# PC 20:2_20:2

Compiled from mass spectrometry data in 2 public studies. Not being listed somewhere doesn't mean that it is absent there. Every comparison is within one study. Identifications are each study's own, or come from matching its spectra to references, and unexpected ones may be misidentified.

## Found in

- adrenal gland (Mus musculus) [1 study]
- testis (Mus musculus) [1 study]
- liver (Mus musculus) [1 study]

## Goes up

- Fads2 knockout vs wild type, in testis of 8-10 week old male C57BL/6J mice: 13x (n=3)